# GC-MS metabolite profile of human U-2 OS osteosarcoma cells in complete medium

U-2 OS is an osteosarcoma cell line widely used in studies of mitochondria and autophagy. Cells grown in standard DMEM with 10% fetal bovine serum were extracted and analysed by gas chromatography-mass spectrometry. The panel covers amino acids, TCA cycle intermediates, free fatty acids and sterols.

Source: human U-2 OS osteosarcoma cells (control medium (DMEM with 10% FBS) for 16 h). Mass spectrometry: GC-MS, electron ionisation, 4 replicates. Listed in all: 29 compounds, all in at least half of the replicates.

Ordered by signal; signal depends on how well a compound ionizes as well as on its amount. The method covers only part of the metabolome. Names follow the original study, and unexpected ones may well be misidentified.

{"rank": 1, "molecule": "Glutamic acid"}
{"rank": 2, "molecule": "Glutamine"}
{"rank": 3, "molecule": "Cholesterol"}
{"rank": 4, "molecule": "Glycine"}
{"rank": 5, "molecule": "FA 16:0"}
{"rank": 6, "molecule": "FA 18:0"}
{"rank": 7, "molecule": "Proline"}
{"rank": 8, "molecule": "Isoleucine"}
{"rank": 9, "molecule": "Aspartic acid"}
{"rank": 10, "molecule": "Valine"}
{"rank": 11, "molecule": "Leucine"}
{"rank": 12, "molecule": "Phenylalanine"}
{"rank": 13, "molecule": "Serine"}
{"rank": 14, "molecule": "FA 12:0"}
{"rank": 15, "molecule": "Fumaric acid"}
{"rank": 16, "molecule": "Citric acid"}
{"rank": 17, "molecule": "FA 18:3"}
{"rank": 18, "molecule": "Methionine"}
{"rank": 19, "molecule": "Tryptophan"}
{"rank": 20, "molecule": "Threonine"}
{"rank": 21, "molecule": "Succinic acid"}
{"rank": 22, "molecule": "Lysine"}
{"rank": 23, "molecule": "Malic acid"}
{"rank": 24, "molecule": "Asparagine"}
{"rank": 25, "molecule": "cis-Aconitic acid"}
{"rank": 26, "molecule": "Cysteine"}
{"rank": 27, "molecule": "2-Oxoglutaric acid"}
{"rank": 28, "molecule": "FA 20:4"}
{"rank": 29, "molecule": "FA 14:1"}

Glutamate stands out as by far the largest peak, well ahead of glutamine and cholesterol, and glycine and proline also rank high. As with any GC-MS peak-area ranking, response factors differ between compounds, so the order is not a direct measure of concentration.